Lyrm4 (LYR motif-containing protein 4) in Mus musculus

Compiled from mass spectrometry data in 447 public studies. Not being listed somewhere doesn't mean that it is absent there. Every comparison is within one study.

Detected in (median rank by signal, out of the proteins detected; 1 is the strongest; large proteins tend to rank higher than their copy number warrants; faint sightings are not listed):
  intestinal crypts  no. 280 of 4100 (1 study)
  morula  no. 330 of 4300 (2 studies, 46 to 610)
  oocytes and preimplantation embryos  no. 380 of 2600 (1 study)
  late 2-cell embryo  no. 610 of 5200 (2 studies, 520 to 700)
  kidney tubules  no. 700 of 6100 (2 studies, 660 to 730)
  late 1-cell embryo  no. 660 of 5200 (2 studies, 570 to 750)
  MII oocytes  no. 760 of 5200 (2 studies, 700 to 820)
  femur  no. 970 of 6200 (1 study)
  orthotopic ovarian tumor  no. 390 of 930 (1 study)
  pelvis  no. 1100 of 6100 (1 study)
  pancreatic cancer organoids  no. 1000 of 5100 (1 study)
  brown adipose tissue  no. 1200 of 6000 (4 studies, 1200 to 1800)
  cardiomyocytes  no. 1000 of 3900 (2 studies, 760 to 1200)
  liver-recruited macrophages  no. 1100 of 4600 (1 study)
  left ventricle  no. 1100 of 4900 (4 studies, 1100 to 1200)
  hematopoietic progenitor cells  no. 1300 of 6600 (1 study)
  forearm bone  no. 1300 of 6400 (1 study)
  heart infarct border zone  no. 910 of 2900 (1 study)
  small cell lung cancer cells  no. 1300 of 5700 (1 study)
  left atrium  no. 1300 of 5300 (2 studies, 900 to 1700)
  heart  no. 1200 of 4100 (27 studies, middle half 800 to 1500)
  right ventricle  no. 1300 of 4900 (3 studies, 1100 to 1300)
  right atrium  no. 1400 of 5500 (2 studies, 950 to 1800)
  blastocyst  no. 1400 of 5200 (2 studies, 1000 to 1700)
  heart left ventricle  no. 1200 of 4200 (3 studies, 1100 to 2200)
  glomerulus  no. 1500 of 6100 (5 studies, 900 to 3700)
  skeletal muscle fibers  no. 840 of 1800 (1 study)
  2-cell embryo  no. 790 of 1500 (1 study)
  BV-2 cells  no. 1700 of 6200 (3 studies, 1200 to 3200)
  calvaria  no. 1500 of 4600 (1 study)
  muscle-tendon junction  no. 1300 of 3400 (1 study)
  pancreas  no. 1900 of 7400 (2 studies, 1900 to 2000)
  kidney  no. 1600 of 5100 (25 studies, middle half 1400 to 2100)
  bone marrow-derived macrophages  no. 1700 of 5600 (6 studies, 1300 to 4900)
  lung adenocarcinoma cells  no. 1700 of 5500 (1 study)
  reticulocytes  no. 1200 of 2700 (1 study)
  visceral adipose tissue  no. 2200 of 8700 (1 study)
  gastrocnemius muscle  no. 1500 of 4100 (3 studies, 1400 to 2100)
  pancreatic islets  no. 2200 of 8400 (3 studies, 1700 to 4200)
  cerebellum  no. 1800 of 5700 (8 studies, middle half 1600 to 2100)
  C2C12 myotubes  no. 1800 of 5300 (2 studies, 660 to 2900)
  type II pneumocytes  no. 980 of 1600 (1 study)
  soleus muscle  no. 1700 of 4800 (5 studies, 720 to 2700)
  Hoxb8-derived macrophages  no. 1800 of 5100 (2 studies, 1300 to 2200)
  spinal cord  no. 1800 of 5300 (2 studies, 1500 to 2100)
  subcutaneous adipose tissue  no. 2300 of 8700 (1 study)
  prefrontal cortex  no. 2000 of 6200 (3 studies, 1800 to 4000)
  GT1-7 cells  no. 1600 of 3700 (1 study)
  immortalized bone marrow-derived macrophages  no. 1800 of 4400 (5 studies, 1300 to 3100)
  hepatoma cells  no. 2500 of 8600 (1 study)
  Purkinje cells  no. 1400 of 2600 (1 study)
  primary hepatocytes  no. 1900 of 4900 (2 studies, 1700 to 2100)
  oocytes  no. 1600 of 3600 (3 studies, 400 to 2100)
  brain endothelial cells  no. 1900 of 4900 (4 studies, 1200 to 3000)
  lung tumor  no. 2100 of 5500 (1 study)
  skeletal muscle  no. 1700 of 3900 (6 studies, 980 to 2800)
  J774A.1 cells  no. 2200 of 5900 (1 study)
  liver  no. 2000 of 5100 (62 studies, middle half 1600 to 2400)
  quadriceps muscle  no. 1900 of 4700 (2 studies, 1700 to 2200)
  reprogrammed hepatocytes  no. 1800 of 3800 (1 study)
  tibialis anterior muscle  no. 1500 of 2800 (1 study)
  cerebral cortex  no. 2300 of 6300 (11 studies, middle half 2100 to 2400)
  Neuro-2a cells  no. 2400 of 6900 (3 studies, 1900 to 4500)
  intestine  no. 2500 of 7600 (3 studies, 2100 to 3100)
  hypothalamus  no. 2300 of 6300 (5 studies, 1100 to 3100)
  sperm  no. 1800 of 3800 (2 studies, 1400 to 2200)
  ovary  no. 2600 of 7900 (1 study)
  epididymal white adipose tissue  no. 2300 of 6200 (3 studies, 1500 to 2500)
  embryonic fibroblasts  no. 2500 of 6700 (13 studies, middle half 2200 to 3500)
  gonadal white adipocytes  no. 2600 of 7600 (1 study)
  colon  no. 2800 of 8800 (3 studies, 1700 to 3000)
  MIN6 cells  no. 2800 of 8300 (1 study)
  astrocytes  no. 2500 of 6800 (2 studies, 500 to 4600)
  intestinal epithelial cells  no. 2600 of 7300 (1 study)
  hepatocytes  no. 2000 of 3900 (5 studies, 420 to 3000)
  macrophages  no. 2300 of 5500 (2 studies, 1500 to 3100)
  testis  no. 2700 of 7200 (5 studies, 2500 to 3500)
  MEF cells  no. 2300 of 5100 (1 study)
  neuroblastoma tumor  no. 2900 of 8200 (2 studies, 2700 to 3100)
  bone marrow-derived dendritic cells  no. 1600 of 2600 (1 study)
  microglia  no. 2500 of 6100 (6 studies, 1000 to 3300)
  splenic red pulp macrophages  no. 2600 of 6400 (1 study)
  pluripotent stem cells  no. 2700 of 7000 (1 study)
  alveolar macrophages  no. 2000 of 4000 (1 study)
  striatum  no. 2500 of 6100 (6 studies, 1700 to 3200)
  stomach  no. 2800 of 7700 (3 studies, 2200 to 4300)
  liver sinusoidal endothelial cells  no. 2600 of 6500 (1 study)
  hippocampus  no. 2300 of 4900 (27 studies, middle half 1800 to 2600)
  cortex  no. 2100 of 4200 (3 studies, 1600 to 2600)
  marginal zone B cells  no. 2300 of 4900 (1 study)
  splenic marginal zone B cells  no. 2300 of 4900 (1 study)
  bone marrow-derived dendritic cells (Mus musculus with Murine coronavirus)  no. 1700 of 2600 (1 study)
  hippocampal CA pyramidal cell layer  no. 2000 of 3800 (1 study)
  dorsal root ganglion  no. 2900 of 7900 (3 studies, 2300 to 3700)
  cortical neurons  no. 2700 of 6500 (4 studies, 2100 to 4900)
  BMA3.1A7 cells  no. 2500 of 5500 (1 study)
  brain  no. 2600 of 5900 (29 studies, middle half 1800 to 2900)
  Y1 cells  no. 2000 of 3400 (1 study)
  frontal cortex  no. 2500 of 5400 (2 studies, 2200 to 2900)
  mIMCD-3 cells  no. 2500 of 5100 (2 studies, 2100 to 2800)
  retina  no. 2700 of 6100 (5 studies, 1300 to 5000)
  immortalized macrophages  no. 2500 of 4900 (1 study)
  primary myoblasts  no. 2500 of 5000 (2 studies)
  colon epithelium (Mus musculus with Citrobacter rodentium)  no. 2800 of 6300 (1 study)
  hippocampal neurons  no. 3000 of 7300 (2 studies, 2800 to 3300)
  RAW264.7 cells  no. 2600 of 5300 (3 studies, 2100 to 2800)
  spermatocytes  no. 3000 of 7000 (1 study)
  peritoneal macrophages  no. 3000 of 6800 (1 study)
  Pfa1 embryonic fibroblasts  no. 1900 of 2800 (1 study)
  intestinal organoids  no. 2600 of 5300 (2 studies, 2300 to 3000)
  NIH-3T3 cells  no. 2900 of 6200 (4 studies, 2500 to 3200)
  spinal cord stem cell cultures  no. 2500 of 4900 (1 study)
  pancreatic cancer cells  no. 3100 of 7100 (1 study)
  lung  no. 2900 of 6300 (7 studies, 2700 to 4600)
  cultured microglia  no. 3100 of 7000 (1 study)
  round spermatids  no. 2900 of 6100 (2 studies, 2200 to 3500)
  kidney medullary cells  no. 2400 of 4200 (1 study)
  CD4+ T cells  no. 3100 of 7100 (6 studies, 2200 to 3700)
  dentate gyrus granule cell layer  no. 2300 of 3700 (1 study)
  gastric epithelial cells  no. 2400 of 4400 (1 study)
  inhibitory forebrain neurons  no. 2300 of 3800 (1 study)
  tenocytes  no. 2900 of 6200 (1 study)
  spleen  no. 3400 of 8200 (6 studies, 2100 to 4600)
  peritoneal exudate cells  no. 2600 of 4700 (1 study)
  aorta  no. 2500 of 4400 (3 studies, 2400 to 3000)
  colon epithelial cells  no. 2900 of 5800 (4 studies, 1800 to 3600)
  tendon  no. 2300 of 3600 (1 study)
  adipose tissue  no. 3100 of 6500 (1 study)
  mixed forebrain culture  no. 2300 of 3300 (1 study)
  spermatogonia  no. 3400 of 7300 (1 study)
  CD8+ T cells  no. 3200 of 6600 (7 studies, 2400 to 4400)
  circle of Willis  no. 2500 of 4000 (1 study)
  cardiac outflow tract  no. 3200 of 6200 (1 study)
  small intestine epithelium  no. 2900 of 4900 (1 study)
  embryonic stem cells  no. 3300 of 6200 (10 studies, middle half 1700 to 4300)
  Th2 cells  no. 3500 of 7100 (1 study)
  thymus  no. 3800 of 7800 (3 studies, 2200 to 4400)
  glomeruli  no. 4200 of 9700 (1 study)
  Th17 cells  no. 3300 of 6000 (1 study)
  bone marrow inflammatory monocytes  no. 3500 of 6700 (1 study)
  colon (Mus musculus with Citrobacter rodentium)  no. 3000 of 4700 (1 study)
  cancer-associated fibroblasts  no. 3200 of 5500 (1 study)
  corpus callosum  no. 3100 of 5100 (2 studies, 3000 to 3300)
  calvarial osteoblasts  no. 3100 of 4800 (1 study)
  bEnd.3 cells  no. 3200 of 5300 (2 studies, 2800 to 3600)
  T cells  no. 3500 of 6100 (3 studies, 2200 to 4100)
  cortical cultures  no. 2900 of 4200 (1 study)
  cecum  no. 2900 of 4200 (1 study)
  preosteoclasts  no. 3400 of 5600 (1 study)
  spleen B cells  no. 3500 of 5900 (2 studies, 3400 to 3500)
  pancreatic epithelial cells  no. 3300 of 5400 (1 study)
  N9 microglia  no. 3700 of 6300 (1 study)
  forebrain  no. 4100 of 7600 (1 study)
  fibroblasts  no. 4200 of 7900 (1 study)
  large intestine  no. 4000 of 7300 (1 study)
  MutuDC cells  no. 3400 of 5200 (1 study)
  lymph node T cells  no. 4000 of 7000 (1 study)
  peritoneal mast cells  no. 3300 of 4700 (1 study)
  small intestine  no. 3700 of 6000 (2 studies, 2800 to 4600)
  Hepa 1-6 cells  no. 3800 of 6100 (2 studies, 3100 to 4400)
  subcutaneous white adipose tissue  no. 3800 of 6100 (3 studies, 3000 to 4200)
  gonadal adipose tissue  no. 3900 of 6400 (1 study)
  embryonic cerebral cortex  no. 3900 of 6200 (2 studies, 3600 to 4200)
  cytotoxic T cells  no. 4100 of 6700 (4 studies, 3900 to 4300)
  proximal colon  no. 3900 of 5900 (1 study)
  NSC-34 cells  no. 4000 of 6300 (1 study)
  MH22a cells  no. 4000 of 6300 (1 study)
  thalamus  no. 4800 of 8800 (1 study)
  LLC cells  no. 3800 of 5500 (1 study)
  IMG microglial cells  no. 4500 of 7700 (2 studies, 4100 to 5000)
  cortical astrocytes  no. 4200 of 6500 (1 study)
  distal colon  no. 4000 of 6000 (1 study)
  mammary xenograft tumor (Homo sapiens with Mus musculus)  no. 4700 of 8100 (1 study)
  B cells  no. 4300 of 6800 (2 studies, 3600 to 5100)
  diaphragm  no. 4100 of 6100 (1 study)
  B16-F10 cells  no. 4600 of 7400 (1 study)
  blood progenitor cells  no. 4900 of 8300 (1 study)
  posterior presomitic mesoderm  no. 4800 of 7800 (1 study)
  lung fibroblasts  no. 4700 of 7100 (1 study)
  activated B cells  no. 4900 of 7800 (2 studies, 4100 to 5700)
  ML-1 cells  no. 4800 of 7100 (1 study)
  sciatic nerve  no. 4800 of 7200 (3 studies, 4400 to 5100)
  hippocampal graft (Homo sapiens with Mus musculus)  no. 5100 of 7600 (1 study)
  spinal cord macrophages  no. 5600 of 8400 (1 study)

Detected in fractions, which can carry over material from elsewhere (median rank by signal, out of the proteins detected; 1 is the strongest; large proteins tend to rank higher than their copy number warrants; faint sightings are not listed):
  mesothelial cells, membranes  no. 440 of 6000 (1 study)
  heart, mitochondria  no. 320 of 1300 (2 studies, 240 to 400)
  brown adipocytes, mitochondria  no. 520 of 3200 (1 study)
  kidney, mitochondria  no. 440 of 1600 (1 study)
  dental epithelium, nucleus  no. 530 of 2000 (1 study)
  small intestinal epithelial cells, membranes  no. 990 of 6400 (1 study)
  kidney, nuclear extract  no. 1100 of 7200 (1 study)
  brain, mitochondria  no. 820 of 3100 (1 study)
  hippocampus, synaptosomes  no. 980 of 3700 (2 studies, 720 to 1200)
  brain, synaptoneurosomes  no. 1100 of 4300 (1 study)
  hepatic stellate cells, membranes  no. 1100 of 3900 (1 study)
  bone marrow, membranes  no. 1700 of 8500 (1 study)
  brown adipose tissue, mitochondria  no. 1200 of 4300 (1 study)

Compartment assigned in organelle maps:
  mitochondrion  liver, E14TG2a cells

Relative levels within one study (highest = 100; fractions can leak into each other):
  liver mitochondria 100, kidney mitochondria 51, heart mitochondria 32, brown adipose tissue mitochondria 17
  left ventricle 100, right ventricle 71, left atrium 40, right atrium 40
  kidney 100, thymus 48, spleen 17
  4-cell embryo 100, late 2-cell embryo 95, morula 86, late 1-cell embryo 80, down to blastocyst 47
  skeletal muscle 100, muscle-tendon junction 70, tendon 25
  BV-2 cells 100, microglia 36, cultured microglia 22
  heart 100, kidney 76, liver 41, small intestine 34, down to lung 13
  dorsal spinal cord 100, dorsal root ganglion 78, sciatic nerve 48
  fractions of 4T1 cells: blebbisomes 100, 2800 g pellet 36, motile vesicles 30, large extracellular vesicles 13

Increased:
  4 weeks vs 1 week of age [brain of C57BL/6J mice]: 2-fold (n=9)
  CD3/CD28 activation for 48 h vs non-stimulated, empty vector [primary CD4+ T cells from mice transduced with an empty vector]: 1.6-fold (n=4)
  CYLD-deficient vs wild-type, day 3 of reprogramming [mouse embryonic fibroblasts and early iPSC colonies during reprogramming with Yamanaka factors]: 2.4-fold (n=3)
  CYLD-deficient vs wild-type, day 4 of reprogramming [mouse embryonic fibroblasts and early iPSC colonies during reprogramming with Yamanaka factors]: 1.6-fold (n=3)
  day 3 vs day 0 of reprogramming, CYLD-deficient [mouse embryonic fibroblasts and early iPSC colonies during reprogramming with Yamanaka factors]: 1.6-fold (n=3)
  Ssbp1 knockout vs control [ultrapure mitochondria isolated from hearts of 17-week-old mice]: 1.4-fold (n=5)
  Lrpprc knockout vs control [Percoll-purified mitochondria from hearts of mice]: 1.6-fold (n=3)
  4 weeks vs 1 week of age [kidney of C57BL/6J mice]: 2.5-fold (n=10)
  ischemia-reperfusion injury vs sham, both on methionine-deprived diet [kidney of male mice]: 1.7-fold (n=3)
  IMT vs vehicle, both on a high-fat diet [liver tissue of adult male C57BL/6N mice on a high-fat diet]: 1.7-fold (n=3)
  IMT vs vehicle, both on a chow diet [ultrapure mitochondria isolated from liver of adult male C57BL/6N mice on a chow diet]: 1.5-fold (n=3)
  IMT vs vehicle, both on a high-fat diet [ultrapure mitochondria isolated from liver of adult male C57BL/6N mice on a high-fat diet]: 1.5-fold (n=3)
  liver-specific Lonp1 knockout vs wild type [liver of mice]: 1.6-fold (n=3)
  osmotic stress (sucrose 450 mosm/L, 24 h) vs control medium, both Bpgm knockdown [mouse embryonic fibroblast (MEF) cells]: 1.8-fold (n=5)
  postnatal day 15 vs day 10 [oocytes isolated from mouse ovaries]: 2-fold (n=6)
  24 h 2D culture of primary hepatocytes vs whole liver [primary hepatocytes isolated from liver of adult male C57BL/6NTac mice and 2D-cultured vs liver of adult male C57BL/6NTac mice]: 1.9-fold (n=8)
  Mfn2 knockout vs control, at 8 weeks [YFP-high sorted Purkinje neurons of mice]: 2-fold (n=3)
  zygotene vs leptotene spermatocytes [sorted male germ cells from mouse testis]: 1.5-fold (n=3)
  early pachytene vs zygotene spermatocytes [sorted male germ cells from mouse testis]: 1.5-fold (n=3)
  cold (5 °C) vs thermoneutral (30 °C), 3 weeks [subcutaneous white adipose tissue of male C57BL/6J mice]: 1.9-fold (n=5)
  Mov10l1 conditional knockout vs littermate control [testes of adult mice]: 1.6-fold (n=5)

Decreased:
  Myc knockout vs control [splenic follicular B cells from mice, sorted and activated in culture with anti-IgM and IL-4 for 24 h]: 2.3-fold (n=3)
  LPS + IL-4 stimulation vs naive [primary B cells from mouse lymph nodes, activated in culture]: 2.6-fold (n=3)
  activated vs naive [primary B cells from mouse lymph nodes]: 2.2-fold (n=3)
  sorafenib vs DMSO [C2C12 mouse myotubes]: 1.6-fold (n=3)
  FOXK1 overexpression vs empty vector, both activated with CD3/CD28 for 48 h [primary CD4+ T cells from mice transduced with a Foxk1 vector vs primary CD4+ T cells from mice transduced with an empty vector]: 1.5-fold (n=4)
  wild-type C. rodentium-attached cells (6 dpi) vs uninfected [EpCAM+ colonic epithelial cells sorted from distal colon of C57BL/6 mice]: 1.7-fold (n=3)
  CRM12 C. rodentium-attached cells (6 dpi) vs uninfected [EpCAM+ colonic epithelial cells sorted from distal colon of C57BL/6 mice]: 1.4-fold (n=3)
  Usp30 knockout vs wild type, IL-2 maintained [in vitro activated cytotoxic T lymphocytes from mouse, maintained in IL-2]: 2.8-fold (n=4)
  Usp30 knockout vs wild type, both restimulated with anti-CD3 for 4.5 h [in vitro activated cytotoxic T lymphocytes from mouse, maintained in IL-2]: 3-fold (n=4)
  Usp30 knockout vs wild type, both restimulated with anti-CD3 for 4.5 h plus cycloheximide [in vitro activated cytotoxic T lymphocytes from mouse, maintained in IL-2]: 5.9-fold (n=4)
  Lrrc58 siRNA B vs scramble siRNA [primary hepatocytes isolated from mouse liver, cultured]: 1.3-fold (n=5)
  Pam3CSK4 priming then transfected lipid IVa vs untreated [immortalized bone-marrow-derived macrophages from mice]: 2.5-fold (n=3)
  wild-type Citrobacter rodentium infection vs uninfected [intestinal epithelial cells isolated from the colon of mice]: 1.4-fold (n=2)
  unilateral ureteral obstruction vs sham operation [kidney of adult mice]: 3.5-fold (n=5)
  Fbxl4 knockout vs wild type [liver of 1-year-old mice]: 1.6-fold (n=3)
  postnatal day 5 vs day 2 [oocytes isolated from mouse ovaries]: 1.7-fold (n=6)
  Mycobacterium abscessus infection vs uninfected [microvesicles isolated from culture medium of mouse RAW 264.7 macrophages]: quantified only in Uninfected (n=3)
  4 weeks vs 1 week of age [spleen of C57BL/6J mice]: 1.5-fold (n=10)

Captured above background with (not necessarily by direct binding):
  anti-DDX41 pull-down from wild-type vs IgG control pull-down [anti-DDX41 or IgG immunoprecipitates from mouse retina]: quantified only in WT DDX41 IP (n=4)

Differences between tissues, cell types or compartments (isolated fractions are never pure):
  MoVes vs small EVs [extracellular vesicles from mouse 4T1 breast cancer cells]: quantified only in MoVes (n=3)
  MoVes vs large EVs [extracellular vesicles from mouse 4T1 breast cancer cells]: 1.9-fold higher (n=3)
  MDVs vs parental mitochondria, PINK1 wild-type [Mus musculus brain]: 3.3-fold higher (n=3)
  MDVs vs parental mitochondria, PINK1 knockout [Mus musculus brain]: 7.7-fold higher (n=3)
  brain capillary fraction vs whole brain lysate [Mus musculus]: 1.6-fold lower (n=4)
  heart vs brown adipose tissue [Mus musculus mitochondria]: 1.9-fold higher (n=5)
  kidney vs liver [Mus musculus mitochondria]: 1.9-fold lower (n=5)
  kidney vs brain [Mus musculus]: 1.6-fold higher (n=2)
  kidney vs liver, ZT4 [Mus musculus nuclear extract]: 3-fold higher (n=3)
  kidney vs liver, ZT7 [Mus musculus nuclear extract]: 3.3-fold higher (n=3)
  left atrium vs left ventricle [heart tissue of mice]: 2.5-fold lower (n=3)
  liver vs heart [Mus musculus mitochondria]: 3.2-fold higher (n=5)
  lung vs kidney [Mus musculus]: quantified only in kidney (n=3)
  lung vs liver, ZT10 [Mus musculus nuclear extract]: 2.3-fold lower (n=3)
  pDC vs cDC2 [Mus musculus]: 2.5-fold higher (n=4)
  right atrium vs right ventricle [heart tissue of mice]: 1.8-fold lower (n=3)
  exosomes vs parental cell lysate [Mus musculus T-cell blasts]: quantified only in CD8 exosomes (n=3)
  tendon vs central muscle [soleus muscle of mice, dissected into parts]: 4-fold lower (n=4)
  tendon vs muscle-tendon junction [soleus muscle of mice, dissected into parts]: 3-fold lower (n=4)
  thymus vs spleen [Mus musculus]: 2.1-fold higher (n=3)